**Plasmodium falciparum PF3D7_1118000, Uncharacterized protein [Q8III8]**

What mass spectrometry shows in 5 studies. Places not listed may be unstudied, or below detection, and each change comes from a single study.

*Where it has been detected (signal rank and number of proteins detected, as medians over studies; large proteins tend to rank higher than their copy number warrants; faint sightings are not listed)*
- stage V gametocytes: no. 340 of 2300 (1 study)
- cultured cells: no. 1400 of 3800 (2 studies, 890 to 1900)
- asexual blood stage (Plasmodium falciparum with Homo sapiens): no. 2100 of 5900 (1 study)
- gametocytes: no. 2800 of 4700 (1 study)

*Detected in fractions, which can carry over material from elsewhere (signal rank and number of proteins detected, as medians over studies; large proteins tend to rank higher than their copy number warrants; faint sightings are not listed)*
- gametocytes, 45-60% sucrose fraction: no. 220 of 1700 (1 study)
- gametocytes, 25-35% sucrose fraction: no. 340 of 1600 (1 study)
- gametocytes, 35-45% sucrose fraction: no. 390 of 1700 (1 study)